**Secernin-1 (SCRN1) in Homo sapiens (entries 1 to 239 of 959)**

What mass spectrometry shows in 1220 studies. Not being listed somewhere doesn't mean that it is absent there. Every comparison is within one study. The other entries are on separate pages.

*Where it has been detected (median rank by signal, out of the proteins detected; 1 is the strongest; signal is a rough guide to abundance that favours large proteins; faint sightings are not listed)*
RC-K8 cells  rank 150 of 7800 (1 study)
perirhinal cortex  rank 120 of 4900 (1 study)
cerebellum  rank 140 of 3700 (5 studies, 84 to 250)
olfactory bulb  rank 130 of 3000 (2 studies, 130 to 140)
pluripotent stem cell-derived neurons  rank 160 of 4100 (1 study)
medulla oblongata  rank 130 of 2900 (1 study)
dorsal subventricular zone  rank 70 of 770 (1 study)
brainstem  rank 170 of 4000 (1 study)
premotor cortex  rank 170 of 3700 (1 study)
retina  rank 190 of 4100 (2 studies, 130 to 250)
substantia nigra  rank 180 of 3200 (4 studies, 120 to 240)
frontal cortex  rank 190 of 3500 (6 studies, 140 to 390)
telencephalic organoids  rank 240 of 5900 (1 study)
dorsolateral prefrontal cortex  rank 170 of 2800 (1 study)
entorhinal cortex  rank 230 of 4800 (1 study)
prefrontal cortex  rank 140 of 1600 (3 studies, 120 to 290)
iPSC-derived dopaminergic neurons  rank 330 of 8800 (1 study)
differentiated neurons  rank 200 of 3200 (1 study)
cerebral cortex  rank 240 of 4600 (6 studies, 180 to 300)
CA1 region of hippocampus  rank 260 of 5300 (1 study)
hippocampus  rank 230 of 4100 (4 studies, 160 to 380)
iPSC-derived astrocytes (Homo sapiens with JC polyomavirus)  rank 330 of 7600 (1 study)
pancreatic cancer cell lines  rank 220 of 3500 (1 study)
motor cortex  rank 210 of 3000 (1 study)
middle temporal gyrus  rank 220 of 3200 (1 study)
pancreatic neuroendocrine neoplasm  rank 330 of 7000 (1 study)
iPSC-derived cortical neurons  rank 290 of 5500 (2 studies, 200 to 370)
white matter  rank 170 of 2000 (6 studies, 160 to 550)
double-positive cells  rank 300 of 5800 (1 study)
hippocampal graft (Homo sapiens with Mus musculus)  rank 350 of 7600 (1 study)
parietal cortex  rank 240 of 3700 (1 study)
temporal lobe  rank 250 of 3800 (1 study)
induced neurons  rank 310 of 5900 (5 studies, 180 to 1700)
brain  rank 270 of 4300 (6 studies, 160 to 360)
midbrain organoids  rank 280 of 4400 (2 studies, 240 to 320)
patient-derived glioblastoma cells  rank 270 of 4100 (1 study)
neuroepithelial stem cells  rank 250 of 3200 (1 study)
cortical organoids  rank 300 of 4800 (5 studies, 240 to 350)
iPSC-derived midbrain dopaminergic neurons  rank 360 of 6800 (2 studies, 240 to 480)
MD55A3 cells  rank 390 of 7700 (1 study)
occipital cortex  rank 280 of 3800 (1 study)
neurons  rank 350 of 5800 (1 study)
sensorimotor cortex  rank 270 of 3200 (1 study)
temporal cortex  rank 350 of 4800 (2 studies, 310 to 400)
NLF cells  rank 310 of 3600 (1 study)
high-grade glioma  rank 300 of 3500 (2 studies, 190 to 410)
glioblastoma tumor  rank 290 of 3100 (1 study)
iPSC-derived neurons  rank 430 of 6900 (5 studies, 240 to 1100)
differentiated neural progenitor cells  rank 420 of 5900 (1 study)
WM239A cells  rank 460 of 7200 (1 study)
LGG275 astrocytoma cells  rank 400 of 5300 (1 study)
DAOY cells  rank 440 of 5900 (2 studies, 280 to 600)
subplate  rank 170 of 830 (1 study)
choroid plexus organoids  rank 490 of 6300 (1 study)
CaOV3 cells  rank 440 of 5000 (1 study)
articular chondrocytes  rank 530 of 7200 (1 study)
pericytes (Homo sapiens with Severe acute respiratory syndrome coronavirus 2)  rank 510 of 6500 (1 study)
iPSC-derived neural cells  rank 580 of 8300 (1 study)
ReN-derived astrocytes  rank 310 of 2300 (1 study)
amygdala  rank 270 of 1700 (1 study)
brain organoids (Homo sapiens with Oropouche virus)  rank 480 of 5200 (1 study)
pericytes (Homo sapiens with Human immunodeficiency virus 1 with Severe acute respiratory syndrome coronavirus 2)  rank 540 of 6500 (1 study)
mammary epithelial and breast cancer cell lines  rank 440 of 4300 (1 study)
SK-N-SH cells (Homo sapiens with Severe acute respiratory syndrome coronavirus 2)  rank 460 of 4600 (1 study)
frontal lobe  rank 370 of 3000 (1 study)
cortical neurons  rank 310 of 2200 (1 study)
cardiac endothelial cells  rank 620 of 8400 (1 study)
iPSC-derived myoblasts  rank 530 of 5700 (1 study)
IMR-32 cells  rank 390 of 3200 (1 study)
iPSC-derived retinal pigment epithelium  rank 620 of 7600 (1 study)
PANC-1 and stellate cell co-culture  rank 330 of 2200 (1 study)
ES-2 cells  rank 500 of 4800 (1 study)
lateral ganglionic eminence  rank 200 of 770 (1 study)
HGEK-16 gingival keratinocytes (Homo sapiens with Aggregatibacter aphrophilus)  rank 420 of 3300 (1 study)
Purkinje cells  rank 430 of 3400 (1 study)
HK-2 cells (Homo sapiens with Severe acute respiratory syndrome coronavirus 2)  rank 490 of 4300 (1 study)
SH-SY5Y cells  rank 630 of 7100 (16 studies, middle half 470 to 710)
striatum  rank 220 of 840 (1 study)
HGEK-16 gingival keratinocytes  rank 420 of 3100 (1 study)
pancreatic stellate cells  rank 400 of 2600 (2 studies, 160 to 630)
HGEK-16 gingival keratinocytes (Homo sapiens with Aggregatibacter aphrophilus with Aggregatibacter actinomycetemcomitans)  rank 450 of 3300 (1 study)
cerebellar white matter  rank 230 of 890 (1 study)
hESC-derived organoids  rank 660 of 7200 (1 study)
KCNR cells  rank 740 of 8700 (1 study)
lung endothelial cells  rank 740 of 8500 (1 study)
H1299 cells  rank 680 of 7300 (3 studies, 580 to 1100)
kidney endothelial cells  rank 740 of 8500 (1 study)
TT cells  rank 730 of 8100 (1 study)
SW480 cells  rank 680 of 6700 (8 studies, middle half 650 to 1000)
pancreatic islets  rank 570 of 4700 (3 studies, 460 to 1600)
fibroblasts (Homo sapiens with Murine respirovirus)  rank 720 of 7300 (1 study)
spinal cord  rank 240 of 820 (1 study)
MRC-5 cells (Homo sapiens with Simian adenovirus Y25 with Severe acute respiratory syndrome coronavirus 2)  rank 650 of 5900 (1 study)
U251 cells  rank 620 of 5400 (3 studies, 600 to 1300)
IMR-90 cells  rank 730 of 7500 (1 study)
glioblastoma  rank 500 of 3400 (8 studies, middle half 240 to 910)
QH cells  rank 510 of 3500 (1 study)
cerebral organoids  rank 630 of 5400 (9 studies, middle half 450 to 700)
brain endothelial cells  rank 790 of 8500 (1 study)
liver endothelial cells  rank 800 of 8400 (1 study)
dentate gyrus  rank 610 of 4900 (1 study)
metastatic tumor  rank 400 of 2100 (1 study)
Panc-1 cells  rank 650 of 5600 (8 studies, middle half 590 to 990)
neural retina  rank 250 of 810 (1 study)
neural stem cells  rank 800 of 8400 (2 studies, 450 to 1200)
hTERT RPE-1 cells  rank 740 of 7100 (3 studies, 350 to 1800)
Mast97 cells  rank 830 of 8700 (1 study)
SiHa cells (Homo sapiens with Human papillomavirus type 16)  rank 560 of 3900 (1 study)
blood outgrowth endothelial cells  rank 820 of 8300 (1 study)
BT40 cells  rank 620 of 4600 (1 study)
MFM223 and MDA-MB-231 cells  rank 760 of 6900 (1 study)
ventricular zone  rank 460 of 2600 (1 study)
RD cells  rank 800 of 7700 (2 studies, 480 to 1100)
A375R cells  rank 690 of 5600 (1 study)
LN-18 cells  rank 440 of 2300 (1 study)
stem cell-derived islets  rank 630 of 4700 (1 study)
medial ganglionic eminence  rank 260 of 760 (1 study)
MAST109 cells  rank 860 of 8700 (1 study)
mobilized peripheral blood CD34+ cells  rank 840 of 8300 (1 study)
NBL-S cells  rank 580 of 3900 (1 study)
ABC-1 cells  rank 540 of 3300 (1 study)
BT-474 cells  rank 720 of 5800 (4 studies, 480 to 960)
BLM cells  rank 830 of 7700 (1 study)
differentiated SH-SY5Y cells  rank 340 of 1300 (1 study)
HGEK-16 gingival keratinocytes (Homo sapiens with Aggregatibacter actinomycetemcomitans)  rank 550 of 3300 (1 study)
SK-N-BE(2)-C cells  rank 650 of 4700 (1 study)
neural progenitor cells  rank 720 of 5700 (5 studies, 320 to 1700)
KGN cells  rank 610 of 4100 (3 studies, 510 to 900)
nasal epithelium ALI culture  rank 630 of 4300 (1 study)
BJ-5ta cells  rank 770 of 6400 (1 study)
cytotrophoblast progenitor cells  rank 520 of 2900 (1 study)
colon submucosa/wall  rank 540 of 3000 (1 study)
bone marrow plasma cells  rank 690 of 4900 (2 studies, 670 to 700)
EBC-1 cells  rank 690 of 5000 (2 studies, 680 to 710)
Hep3B2.1-7 cells  rank 800 of 6600 (1 study)
A549 cells (Homo sapiens with Simian adenovirus Y25 with Severe acute respiratory syndrome coronavirus 2)  rank 790 of 6400 (1 study)
low-grade serous ovarian carcinoma cell lines  rank 740 of 5500 (1 study)
HMEC-1 cells  rank 580 of 3300 (1 study)
nasal epithelium ALI culture (Homo sapiens with Severe acute respiratory syndrome coronavirus 2)  rank 660 of 4300 (1 study)
paraganglioma  rank 600 of 3500 (1 study)
lens  rank 300 of 880 (2 studies, 290 to 310)
143B cells  rank 680 of 4500 (1 study)
Hs68 cells  rank 340 of 1200 (1 study)
endothelial colony forming cells  rank 930 of 8300 (1 study)
iPSC-derived astrocytes  rank 840 of 6800 (4 studies, 710 to 1500)
stem cell-derived cardiomyocyte aggregates  rank 640 of 4000 (1 study)
1321N1 cells  rank 1100 of 11000 (1 study)
lung microvascular endothelial cells  rank 700 of 4600 (1 study)
NIH:OVCAR-3 cells  rank 730 of 4900 (1 study)
HLE-B3 cells  rank 710 of 4600 (1 study)
cerebellar cortex  rank 350 of 1100 (2 studies, 290 to 410)
trigeminal ganglion  rank 500 of 2300 (1 study)
COR-L24 cells  rank 960 of 8500 (1 study)
glioma stem cells  rank 890 of 7000 (3 studies, 240 to 1300)
92-1 cells  rank 580 of 2900 (1 study)
synovial fibroblasts  rank 680 of 4100 (2 studies, 560 to 800)
SW1990 cells  rank 900 of 7000 (1 study)
pancreatic β-like cell spheroids  rank 530 of 2400 (1 study)
medulloblastoma  rank 950 of 7700 (2 studies, 900 to 1000)
SNU-423 cells  rank 880 of 6600 (1 study)
pericytes  rank 880 of 6500 (1 study)
SK-N-SH cells (Homo sapiens with Japanese encephalitis virus)  rank 620 of 3200 (1 study)
MCF7-TR cells  rank 620 of 3100 (1 study)
SaOS-2 cells  rank 810 of 5400 (2 studies, 720 to 900)
HCA2 fibroblasts  rank 490 of 2000 (1 study)
LPS141 cells  rank 900 of 6600 (1 study)
NT2 cells  rank 870 of 6100 (2 studies, 680 to 1100)
meibomian gland carcinoma cells  rank 690 of 3800 (1 study)
BE(2)-C cells  rank 830 of 5400 (2 studies, 710 to 960)
meninges  rank 590 of 2800 (2 studies, 380 to 810)
PeTa cells  rank 690 of 3700 (1 study)
iPSC-derived neuronal cells  rank 990 of 7600 (1 study)
OVCAR-8 cells  rank 880 of 6000 (3 studies, 820 to 890)
LX-2 cells  rank 970 of 7300 (2 studies, 820 to 1100)
medulloblastoma tumor  rank 1000 of 8300 (1 study)
SU-DIPGXIII cells  rank 590 of 2600 (1 study)
HFFF2 cells  rank 950 of 6700 (1 study)
coronary artery smooth muscle cells  rank 700 of 3600 (2 studies, 630 to 760)
tear fluid  rank 600 of 2700 (6 studies, 280 to 1100)
infrarenal aorta  rank 560 of 2300 (1 study)
A375 cells  rank 890 of 5800 (15 studies, middle half 700 to 1200)
SK-N-SH cells (Homo sapiens with West Nile virus)  rank 660 of 3200 (1 study)
low-grade serous ovarian cancer cells  rank 680 of 3400 (1 study)
KURAMOCHI cells  rank 840 of 5100 (1 study)
LM2 cells  rank 1000 of 7400 (1 study)
retinal pigment epithelium  rank 1000 of 7100 (1 study)
Calu-3 cells (Homo sapiens with Severe acute respiratory syndrome coronavirus 2)  rank 1000 of 7400 (4 studies, 900 to 1400)
neuroblastoma cells  rank 730 of 3800 (1 study)
iPSC-derived podocytes  rank 690 of 3400 (1 study)
H4 cells  rank 850 of 5100 (1 study)
SK-N-BE(2) cells  rank 960 of 6600 (2 studies, 780 to 1100)
skeletal muscle myotubes  rank 700 of 3400 (2 studies, 580 to 820)
diffuse intrinsic pontine glioma cells  rank 610 of 2600 (1 study)
MO3.13 cells  rank 530 of 2000 (3 studies, 380 to 1200)
HFFF-TERT fibroblasts  rank 1000 of 6900 (2 studies, 990 to 1000)
astrocytes  rank 760 of 4000 (3 studies, 490 to 1500)
A549-hACE2 cells  rank 1000 of 6700 (1 study)
fibroblasts (Homo sapiens with human cytomegalovirus)  rank 990 of 6600 (1 study)
sural nerve  rank 370 of 920 (1 study)
mitral valve  rank 670 of 3000 (1 study)
Merkel cell carcinoma xenograft tumor (Homo sapiens with Mus musculus)  rank 1300 of 11000 (1 study)
A549-hACE2 cells (Homo sapiens with Severe acute respiratory syndrome coronavirus 2)  rank 1000 of 6700 (1 study)
WaGa cells (Homo sapiens with Merkel cell polyomavirus)  rank 800 of 4200 (1 study)
SK-N-SH cells  rank 720 of 3300 (1 study)
aortic valve  rank 770 of 3800 (1 study)
brainstem organoids  rank 680 of 3000 (1 study)
NT2-D1 cells  rank 870 of 4800 (1 study)
HFFF-TERT fibroblasts (Homo sapiens with Vaccinia virus)  rank 1000 of 6900 (2 studies, 1000 to 1100)
MelJuSo cells  rank 890 of 5000 (2 studies, 840 to 940)
hCMEC/D3 cells  rank 930 of 5500 (2 studies, 750 to 1100)
Hs 766T cells  rank 620 of 2400 (2 studies, 610 to 620)
brain microvascular endothelial cells  rank 880 of 4900 (5 studies, 800 to 960)
SW620 cells  rank 1000 of 6700 (4 studies, 740 to 1600)
metastatic pancreatic ductal adenocarcinoma tumor  rank 1100 of 7000 (1 study)
HCC1937 cells  rank 810 of 4100 (1 study)
DU145 cells  rank 1000 of 6200 (2 studies, 870 to 1100)
CD34+ hematopoietic stem/progenitor cells  rank 1100 of 7000 (1 study)
U2OS cells  rank 920 of 5200 (18 studies, middle half 790 to 1200)
MEL202 R625G-DEG cells  rank 1100 of 7900 (1 study)
A673 cells  rank 980 of 5900 (2 studies, 840 to 1100)
kidney tubular epithelial cells  rank 1200 of 9200 (1 study)
2102Ep cells  rank 730 of 3200 (1 study)
SW480 and SW620 cells  rank 790 of 3700 (1 study)
HFFF2 cells (Homo sapiens with Human betaherpesvirus 5)  rank 1100 of 6800 (1 study)
DKFZ-BT40 cells  rank 990 of 5600 (1 study)
BJ fibroblasts  rank 660 of 2500 (1 study)
WM-266-4 cells  rank 660 of 2500 (1 study)
RPE1 cells  rank 730 of 3000 (5 studies, 470 to 900)
osteoblasts  rank 1100 of 7100 (1 study)
cervical squamous cell carcinoma cells  rank 1100 of 6300 (1 study)
HUVEC-CS cells  rank 1000 of 5900 (1 study)
SCC13 cells  rank 880 of 4400 (1 study)
ovarian tumor  rank 1100 of 7300 (3 studies, 980 to 1800)
HFF-1 cells  rank 920 of 4700 (4 studies, 810 to 1700)
UPMD2 cells  rank 760 of 3200 (1 study)
SK-MEL-28 cells  rank 1100 of 7000 (2 studies, 890 to 1400)
HUVEC  rank 1100 of 6300 (6 studies, 710 to 2100)
neural stem cell spheroids  rank 690 of 2600 (1 study)
Panc 10.05 cells  rank 1000 of 5500 (1 study)